Vitis vinifera VIT_06s0080g00940 (cyanoalanine nitrilase)

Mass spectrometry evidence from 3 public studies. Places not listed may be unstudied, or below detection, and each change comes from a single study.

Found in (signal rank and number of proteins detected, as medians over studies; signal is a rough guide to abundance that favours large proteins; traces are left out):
• berry skin (Vitis vinifera with Vitis labrusca); rank 120 of 820 (1 study)
• young leaf; rank 450 of 2400 (1 study)
• young leaf (Vitis vinifera with Grapevine red blotch virus); rank 470 of 2400 (1 study)
• leaf petiole (Vitis vinifera with Grapevine red blotch virus); rank 910 of 4000 (1 study)
• leaf petiole; rank 1100 of 3900 (1 study)
• leaf (Vitis vinifera with Grapevine red blotch virus); rank 930 of 3000 (1 study)
• leaf; rank 1000 of 2900 (1 study)
• berry mesocarp; rank 950 of 1400 (1 study)